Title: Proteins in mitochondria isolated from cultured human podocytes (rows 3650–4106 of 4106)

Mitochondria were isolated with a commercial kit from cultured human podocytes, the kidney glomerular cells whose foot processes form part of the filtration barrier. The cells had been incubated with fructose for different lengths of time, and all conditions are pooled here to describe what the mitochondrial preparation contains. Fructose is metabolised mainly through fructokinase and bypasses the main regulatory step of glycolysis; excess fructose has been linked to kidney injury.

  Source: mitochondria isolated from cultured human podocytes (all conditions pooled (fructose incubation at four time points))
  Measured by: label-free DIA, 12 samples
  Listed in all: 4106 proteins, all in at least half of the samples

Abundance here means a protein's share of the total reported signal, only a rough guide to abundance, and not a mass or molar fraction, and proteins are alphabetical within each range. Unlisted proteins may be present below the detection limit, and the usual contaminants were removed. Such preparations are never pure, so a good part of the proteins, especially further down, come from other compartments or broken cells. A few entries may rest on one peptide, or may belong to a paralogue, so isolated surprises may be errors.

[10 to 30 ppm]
  ABCD1
  ADO
  AHDC1
  AKAP13
  ALG6
  ANTXR2
  ANXA1
  ANXA6
  ARID1B
  ARID3A
  B4GALT3
  B4GALT5
  BAZ2A
  BLTP1
  BPNT1
  C19orf47
  CAST
  CBX1
  CCDC126
  CDK11B
  CDK12
  CELF2
  CELSR1
  CENPB
  CENPV
  CEP57
  CEP89
  CETN3
  CHST3
  CHST7
  CIBAR1
  CLIC1
  CMTR1
  COG2
  COPG1
  CSNK1D
  CUTC
  DDR1
  DDX51
  DIXDC1
  DNTTIP1
  DUSP11
  DYNC2H1
  ECHDC3
  EIF3D
  ESF1
  FAM177A1
  FCF1
  FMR1
  FRMD6
  GART
  GDPD1
  GGCT
  GJA1
  GLE1
  GPKOW
  GTF2H2/GTF2H2C
  GYPC
  HDAC1
  HEMK1
  HINT3
  HNF1B
  ICAM5
  INTS11
  INTS13
  INTS5
  IRF2BP1
  IRGQ
  KCNN4
  LAMA5
  LAMB2
  LARP7
  LDB2/LDB1
  LRCH3
  LRRC57
  LRRFIP1
  MAN2B1
  MED14
  MED18
  MED20
  MED21
  MED23
  MGAT5
  MGRN1
  MIEF2
  MIEN1
  MORC3
  MRFAP1
  NBN
  NCAPG
  NCR3LG1
  NHSL3
  NIBAN2
  NID1
  NIT1
  NKAP
  NLE1
  NOL7
  NOM1
  NOMO2/NOMO3
  NOXA1
  NRF1
  NSD3
  NUDC
  NVL
  OLA1
  OSBPL9
  PAFAH1B2
  PCID2
  PHF6
  PITPNB
  PLXNA3
  POLR1A
  PPM1G
  PRSS23
  PSMB3
  PSMB7
  PTMA
  PWP2
  PYROXD2
  RASSF8
  RBMS1/RBMS3
  RELCH
  RESF1
  RHBDD2
  RIC8A
  RIN1
  RNF214
  RPRD2
  RPS19BP1
  RRP9
  SAP30BP
  SCAF11
  SCML2
  SEC23IP
  SETD9
  SLC25A21
  SLC25A51
  SNAPIN
  SNX19
  SNX4
  SRCAP
  SRFBP1
  STK11IP
  STK25/STK26/STK24
  STRBP
  TAF9
  TAGLN
  TBC1D20
  TCF25
  TG
  TIMM17A
  TMEM9B
  TOE1
  TRMT1
  TRMT5
  UCK2/UCK1
  USP14
  USP33
  WDHD1
  WDR82
  YEATS2
  YWHAH
  ZBTB4
  ZC3H4
  ZNF512
  ZNF687
  ZWINT

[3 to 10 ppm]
  AASDHPPT
  ACOT4
  ADA
  ADRM1
  AIP
  AMOTL2
  ANP32A/ANP32CP
  ARHGEF28
  ARID2
  ARL6IP4
  ASPHD1
  ATF3
  ATF6
  ATIC
  B3GLCT
  BACE2
  BCL9L
  BIRC2
  BIRC5
  BLTP3A
  BMP1
  BRD3
  C12orf57
  C1orf198
  C1orf43
  C8orf33
  CAMK2B/CAMK2G/CAMK2D/…
  CAPN2
  CAPNS1
  CBLL1
  CBX2
  CBX5
  CCDC71L
  CCNB1
  CD151
  CD99L2
  CDC27
  CDC42BPA
  CDCA3
  CDK13
  CDK5RAP2
  CDK7
  CDK8/CDK19
  CDKN2AIPNL
  CENPQ
  CHD2
  CHMP1A
  CLDN4
  CLSTN1
  CNNM2
  COL11A2
  COL1A2
  COPZ1
  CPSF4
  CST6
  CTPS1
  CTSA
  CUL1
  CUSTOS
  CWF19L1
  CXXC1
  DCUN1D3
  DDX41
  DERPC
  DHX33
  DMAP1
  DNAJC25
  DOCK6
  DONSON
  DPYSL2
  ECHDC2
  EDC3
  EED
  EHMT1
  EIF2A
  EIF3I
  EIF4ENIF1
  EIF5B
  EMSY
  EPHA3/EPHA5/EPHA4
  EXOSC3
  FEM1B
  FKBP5
  FMNL2
  GAS6
  GNL3L
  GPR180
  GTF2E1
  HAT1
  HERC2
  HEXIM1
  HMGN4
  HMGN5
  HSPH1
  ICA1
  IMP4
  INF2
  INIP
  INTS12
  INTS3
  INTS4
  INTS6
  JPT2
  KDM3B
  KDM4B
  KIAA1671
  KLC2
  KPNA1
  LARP1
  LIN54
  LIPT1
  LITAF
  LRCH4
  LZTS2
  MBD1
  MBOAT2
  MCM3AP
  MDFIC
  MED11
  MED12
  MED27
  MED30
  MED6
  MEF2D
  MEN1
  MIDEAS
  MMTAG2
  MOSPD1
  MSH3
  MT-ND6
  MTA1
  MTA3
  MTARC1
  MTLN
  MYO9B
  NASP
  NFRKB
  NFXL1
  NFYA
  NHS
  NIN
  NOL8
  NPM3
  NR2C2
  NR2F2
  NSMCE3
  NSRP1
  NT5C
  OLFML2A
  ORC1
  ORC3
  ORC5
  OSBPL2
  P4HTM
  PAK2
  PAWR
  PCLAF
  PEX10
  PEX12
  PHF23
  PHRF1
  PIAS2
  PIN1
  PIP4K2C
  PIP4P2
  POLD2
  POLD3
  POLR2G
  POLR2I
  POM121C/POM121
  PPDPF
  PPP1R8
  PPP1R9A
  PRDX6
  PRKAG1
  PRKRA
  PRR12
  PTPN9
  PYGO2
  RAI1
  RB1
  RBFOX2
  RBM15B
  RBM5
  RBMX2
  RCOR1
  REXO4
  RFX1
  RFX5
  RHOF
  RIC1
  RIPK4
  RRP36
  RRP8
  RSRC1
  RSRC2
  RUSC1
  SAMD1
  SDHAF1
  SDHAF4
  SEMA3B
  SERF2
  SETD1A
  SEZ6L2
  SF3B5
  SLC16A7
  SLC17A5
  SLC30A5
  SLC35F2
  SLC39A11
  SMARCD1
  SMC5
  SNF8
  SNIP1
  SNRPF
  SPATS2L
  SPC24
  SPOPL
  SPOUT1
  SREK1
  SRGAP2/SRGAP2C/SRGAP2B
  SSB
  SUGP1
  SUPT6H
  TAF10
  TAF4
  TAOK1
  TEAD1/TEAD4/TEAD2/…
  TERF2
  THOC6
  TMEM143
  TMEM201
  TMEM47
  TMEM51
  TRPM7
  TSPAN6
  TTK
  TUBGCP2
  TXNDC11
  UBP1
  UHRF2
  USP36
  USP43
  USP48
  UTP11
  UTP15
  VCPIP1
  VEZT
  VPS26A
  WAC
  WAPL
  WTAP
  YTHDC1
  YTHDF3/YTHDF1/YTHDF2
  YWHAQ
  ZFP91
  ZFYVE1
  ZNF217
  ZNF318
  ZNF592

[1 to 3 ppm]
  C5orf24
  DBNL
  EIF4H
  ERF
  FOXP4
  HERPUD1
  KDM5A
  KLF16
  MSL1
  NCAPH2
  NSMCE4A
  NUDT1
  OGA
  PPP1R12C
  QSER1
  SDE2
  SIPA1L2
  SLC41A3
  SP110
  STAT3
  TMEM128
  TRAPPC11
  WDR59
  ZGPAT

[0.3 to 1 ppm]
  POF1B
  PRPF38B
  SSBP4
  UBAP2
  ZNF281